FBXO5 F-box only protein 5, Homo sapiens

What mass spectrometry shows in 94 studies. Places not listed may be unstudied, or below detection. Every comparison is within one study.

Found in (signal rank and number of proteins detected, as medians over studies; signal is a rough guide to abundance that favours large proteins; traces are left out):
- blastocyst	#940 of 5800 (1 study)
- SEM cells	#3200 of 8100 (1 study)
- NALM-6 cells	#3500 of 8100 (1 study)
- embryoid bodies	#4000 of 9500 (1 study)
- OCI-Ly1 cells	#3700 of 7900 (1 study)
- T-ALL cells	#3800 of 7500 (1 study)
- RC-K8 cells	#4100 of 7800 (1 study)
- U937 cells	#4100 of 7300 (1 study)
- RKO cells	#4000 of 7000 (1 study)
- QBI-293 cells	#4000 of 7000 (1 study)
- HaCaT cells (Homo sapiens with Human alphaherpesvirus 1)	#3900 of 6600 (1 study)
- Jurkat cells	#4000 of 6700 (2 studies, 3400 to 4500)
- Ramos cells	#4100 of 6800 (1 study)
- HT-29 cells	#4100 of 6800 (1 study)
- K562 cells	#4400 of 7500 (9 studies, middle half 3700 to 5100)
- D283 Med cells	#5000 of 9600 (1 study)
- HEK293 cells	#4500 of 7700 (9 studies, middle half 3500 to 4900)
- MD55A3 cells	#4500 of 7700 (1 study)
- SNU-C5 cells	#4600 of 8000 (1 study)
- induced pluripotent stem cells	#4700 of 7900 (4 studies, 3400 to 5300)
- MOLT-4 cells	#4100 of 6100 (1 study)
- glioma stem cells	#4500 of 7000 (1 study)
- MDA-MB-231 cells	#4700 of 7700 (1 study)
- THP-1 cells	#4400 of 6500 (2 studies, 3800 to 4900)
- SNU-C5 cells (Homo sapiens with Escherichia coli)	#5200 of 9100 (1 study)
- SUM159PT cells	#4800 of 7200 (1 study)
- HEK293T cells	#5000 of 7700 (8 studies, middle half 3900 to 5700)
- HAP1 cells	#5400 of 8300 (2 studies, 4900 to 6000)
- SH-SY5Y cells	#5600 of 8900 (2 studies, 5300 to 5900)
- MDA-MB-468 cells	#6200 of 11000 (1 study)
- lymphoma cell lines	#5700 of 9100 (1 study)
- HCT116 cells	#6000 of 9900 (2 studies, 5900 to 6100)
- Flp-In T-REx 293 cells	#5500 of 8300 (1 study)
- renal proximal tubular epithelial cells (Homo sapiens with BK polyomavirus)	#5300 of 7500 (1 study)
- Huh7 cells	#6500 of 11000 (1 study)
- MAST109 cells	#5900 of 8700 (1 study)
- Mast97 cells	#5900 of 8700 (1 study)
- embryonic stem cells	#6300 of 9000 (1 study)
- SK-MEL-28 cells	#7000 of 11000 (1 study)
- 1321N1 cells	#7000 of 11000 (1 study)

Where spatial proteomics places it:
- nucleus	U2OS cells
- microtubule cytoskeleton	HEK293 cells

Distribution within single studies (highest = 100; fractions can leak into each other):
- haematopoietic and lymphoid cancer cell lines 100, bone cancer cell lines 57, large intestine cancer cell lines 54, urinary tract cancer cells 51, down to soft tissue cancer cell lines 24
- CAL-51 cells 100, SUM149PT cells 71, HCC1143 cells 67, MCF7 cells 65, down to HCC1419 cells 50
- BT-549 cells 100, MDA-MB-453 cells 86, HCC1599 cells 85, MDA-MB-231 cells 77, down to SUM185PE cells 35

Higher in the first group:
- primary B cells isolated from human peripheral blood and cultured | EBV infection (4 days) vs uninfected | 9.7x (n=3)
- primary B cells isolated from human peripheral blood and cultured | EBV infection (7 days) vs uninfected | 9.5x (n=3)
- primary B cells isolated from human peripheral blood and cultured | EBV infection (14 days) vs uninfected | 8.9x (n=3)
- primary B cells isolated from human peripheral blood and cultured | EBV infection (28 days) vs uninfected | 5x (n=3)
- human HEK293 cells | COX6B1 knockout vs wild type | 1.6x (n=3)
- human HEK293T cells | MLN4924 (2 µM, 24 h) vs DMSO | 1.9x (n=3)
- human HEK293T cells | MG132 vs DMSO in complete medium | 3.3x (n=4)
- human HEK293T cells | MLN4924 vs DMSO in complete medium | 1.7x (n=4)
- human HEK293T cells | MG132 vs DMSO in cysteine-free medium | 3x (n=4)
- human hTERT-RPE-1 cells synchronised with palbociclib | 6 h (S phase) vs 0 h after release from palbociclib arrest | 4x (n=2)
- human hTERT-RPE-1 cells synchronised with palbociclib | 10 h (G2) vs 0 h after release from palbociclib arrest | 4.7x (n=2)
- human hTERT-RPE-1 cells synchronised with palbociclib | 15 h (M/early G1) vs 0 h after release from palbociclib arrest | 3.7x (n=2)
- human IMR90 lung fibroblasts | 8 uM Bortezomib (4 h) vs untreated, senescent cells | 1.6x (n=4)
- early-stage non-small cell lung cancer tumours | large cell carcinoma vs adenocarcinoma | 1.4x (n=22)
- early-stage non-small cell lung cancer tumours | large cell neuroendocrine carcinoma vs adenocarcinoma | 2x (n=10)
- human MDA-MB-468 breast cancer cells | CD44 siRNA knockdown vs control | 1.4x (n=3)
- human OPM2 multiple myeloma cells | 3 nM carfilzomib (16 h) vs DMSO | 1.5x (n=3)

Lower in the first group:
- human A375 melanoma cells | vemurafenib (24 h) vs untreated | quantified only in untreated (n=3)
- human A431 epidermoid carcinoma cells | gefitinib (48 h) vs untreated, both with control siRNA | 1.6x (n=3)
- human A431 epidermoid carcinoma cells | gefitinib (48 h) vs untreated, both with BCL6 siRNA | 1.5x (n=3)
- cultured human cells | covalent PIN1 inhibitor CL41 vs DMSO | 1.3x (n=2)
- embryoid bodies differentiated from human hi12 iPSCs vs human hi12 induced pluripotent stem cells | embryoid bodies vs iPSCs | 1.4x (n=3)
- embryoid bodies differentiated from human H9 embryonic stem cells vs human H9 embryonic stem cells | embryoid body differentiation vs undifferentiated stem cells | 1.7x (n=3)
- embryoid bodies differentiated from human HS980 embryonic stem cells vs human HS980 embryonic stem cells | embryoid body differentiation vs undifferentiated stem cells | 2.3x (n=3)
- FACS-sorted erythroid cells from in vitro differentiation of human CD34+ hematopoietic stem and progenitor cells | orthochromatic stage vs polychromatophilic stage | 11x (n=4)
- patient-derived GNS166 glioma stem cells cultured as adherent neural stem cell cultures | 5 µM FRB44 vs untreated | quantified only in Control (n=4)
- patient-derived GNS166 glioma stem cells cultured as adherent neural stem cell cultures | 5 µM FRB56 vs untreated | quantified only in Control (n=4)
- human HEK293 cells | BI03058451 (1 µM, 24 h) vs DMSO | 3.3x (n=3)
- human HEK293 cells | cycloheximide (100 µg/ml, 24 h) vs DMSO | 2.2x (n=3)
- human HEK293 cells | CC-885 (1 µM, 24 h) vs DMSO | 2.8x (n=3)
- human HepG2 hepatoma cells | diclofenac vs DMSO vehicle | 2.9x (n=3)
- human HT-1080 fibrosarcoma cells | RSL3 vs vehicle (DMSO) | 1.9x (n=3)
- human Huh7 hepatoma cells | 10 mM FAC with copper vs untreated | 1.9x (n=4)
- proliferative early-passage human IMR90 lung fibroblasts | DMAG-17 (3 days) vs untreated | quantified only in untreated (n=3)
- proliferative early-passage human IMR90 lung fibroblasts | serum starvation (0.01% FBS, 1 day) vs complete medium | quantified only in untreated (n=3)
- proliferative early-passage human IMR90 lung fibroblasts | hydrogen peroxide (2 h, lysed 24 h later) vs untreated | quantified only in untreated (n=3)
- human IMR90 lung fibroblasts | replicative senescence vs proliferative | 1.9x (n=4)
- human IMR90 lung fibroblasts | replicative senescence vs proliferative, both treated with 8 uM Bortezomib for 4 h | 1.8x (n=4)
- human hiPSC-derived Ngn2-induced neurons vs human hiPSCs | Ngn2-induced neurons (18 days) vs hiPSCs | 15x (n=2)
- H9 human embryonic stem cells differentiating into induced neurons by NGN2 induction | day 4 vs day 0 of neuronal differentiation | 2.4x (n=2)
- H9 human embryonic stem cells differentiating into induced neurons by NGN2 induction | day 6 vs day 0 of neuronal differentiation | 2.1x (n=2)
- H9 human embryonic stem cells differentiating into induced neurons by NGN2 induction | day 8 vs day 0 of neuronal differentiation | 6.3x (n=2)
- H9 human embryonic stem cells differentiating into induced neurons by NGN2 induction | day 10 vs day 0 of neuronal differentiation | 4.4x (n=2)
- H9 human embryonic stem cells differentiating into induced neurons by NGN2 induction | day 12 vs day 0 of neuronal differentiation | 4.4x (n=2)
- human induced pluripotent stem cells differentiated into keratinocytes in culture | day 17 of differentiation vs day 0 | quantified only in Day 0 (n=5)
- human KOLF2.1J iPSCs differentiated into neurons in culture | day 3 of neuronal differentiation vs undifferentiated iPSCs | 2.3x (n=5)
- human KOLF2.1J iPSCs differentiated into neurons in culture | day 10 of neuronal differentiation vs undifferentiated iPSCs | quantified only in day 0 (n=5)
- human KOLF2.1J iPSCs differentiated into neurons in culture | day 14 of neuronal differentiation vs undifferentiated iPSCs | quantified only in day 0 (n=5)
- human KOLF2.1J iPSCs differentiated into neurons in culture | day 21 of neuronal differentiation vs undifferentiated iPSCs | quantified only in day 0 (n=5)
- human KOLF2.1J iPSCs differentiated into neurons in culture | day 28 of neuronal differentiation vs undifferentiated iPSCs | quantified only in day 0 (n=5)
- human K562 leukemia cells | CDS2 knockout vs control sgRNA | 1.7x (n=4)
- human KASUMI-10 acute lymphoblastic leukemia cells | triciribine (24 h) vs DMSO (24 h) | 1.5x (n=4)
- human MDA-MB-231 breast cancer cells | palbociclib (7 days) vs DMSO, in serum-containing medium | 3.2x (n=2)
- human MDA-MB-231 breast cancer cells | palbociclib (7 days) vs DMSO, serum-free medium for the last 24 h | 3.4x (n=3)
- human MDA-MB-231 breast cancer cells | WEHI-092 (10 µM, 24 h) vs DMSO | 1.8x (n=5)
- human MDA-MB-231 breast cancer cells | WEHI-092 (6 h) vs DMSO | 1.7x (n=5)
- human MDA-MB-231 breast cancer cells | WEHI-092 (24 h) vs DMSO | 1.8x (n=5)
- human MM.1S multiple myeloma cells | E14 (1 µM, 18 h) vs DMSO | 4.1x (n=4)
- human NCI-H1944 lung adenocarcinoma cells | IFN-γ (24 h) vs no IFN-γ, both with negative control siRNA | 1.5x (n=3)
- human NCI-H1944 lung adenocarcinoma cells | IFN-γ (48 h) vs no IFN-γ, both with negative control siRNA | 2.4x (n=3)
- human NCI-H1944 lung adenocarcinoma cells | IFN-γ (24 h) vs no IFN-γ, both with PTP4A1 siRNA | 1.5x (n=3)
- human NCI-H1944 lung adenocarcinoma cells | IFN-γ (48 h) vs no IFN-γ, both with PTP4A1 siRNA | 2.1x (n=3)
- human NCI-H660 cells | compound T (48 h) vs DMSO | 1.7x (n=3)
- human PANC-1 pancreatic cancer cells | PRLX-93936 (500 nM, 6 h) vs DMSO | 2.1x (n=2)
- human PANC-1 pancreatic cancer cells | PRLX-93936 (500 nM, 10 h) vs DMSO | 3x (n=3)
- human PANC-1 pancreatic cancer cells | RMC-7977 (24 h) vs DMSO | 3.8x (n=3)
- human PANC-1 pancreatic cancer cells | RMC-7977 (168 h) vs DMSO | 3.7x (n=3)
- human SH-SY5Y neuroblastoma cells | differentiation for 10 days vs undifferentiated, wild type | quantified only in WT undifferentiated (n=3)
- human SU-DHL-6 diffuse large B cell lymphoma cells | DOT1L inhibitor plus EZH2 inhibitor vs DMSO | 1.5x (n=4)

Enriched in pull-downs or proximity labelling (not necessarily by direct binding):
- anti-FLAG pull-downs from human 293FT cells | FLAG-SPSB1 pull-down vs empty vector pull-down | quantified only in SPSB1 bait (n=4)
- anti-HA pull-downs from human cultured cells arrested in mitosis with nocodazole and treated with BI-2536 | PLK1-3HA pull-down vs control pull-down | quantified only in PLK1-3HA (n=6)
- streptavidin pull-downs of biotinylated proteins from human HEK293 Flp-In cells expressing TurboID-RNF10 vs streptavidin pull-downs of biotinylated proteins from human HEK293 Flp-In cells expressing TurboID-eGFP | TurboID-RNF10 (24 h) pull-down vs TurboID-eGFP (6 h induction) pull-down | 3.1x (n=3)
- Strep affinity pull-downs from human HEK293T cells | TwinStrep-AMPK alpha1 pull-down vs vector control pull-down | 4.1x (n=3)

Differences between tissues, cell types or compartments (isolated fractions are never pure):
- Homo sapiens | HT-29 cells vs iPSCs | 1.7x lower (n=3)
- Homo sapiens | RKO cells vs iPSCs | 1.6x lower (n=3)

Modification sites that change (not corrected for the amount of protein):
- S102 phosphorylation (Q9UKT4): human BL-2 Burkitt lymphoma cells | 30 min anti-IgM stimulation vs unstimulated, both with DMSO solvent | 2.3x higher (n=2)
- S336 phosphorylation (Q9UKT4): human BL-2 Burkitt lymphoma cells | 30 min anti-IgM stimulation vs unstimulated, both with DMSO solvent | 1.6x higher (n=2)
- S346 phosphorylation (Q9UKT4): human BL-2 Burkitt lymphoma cells | 30 min anti-IgM stimulation vs unstimulated, both with DMSO solvent | 1.6x higher (n=2)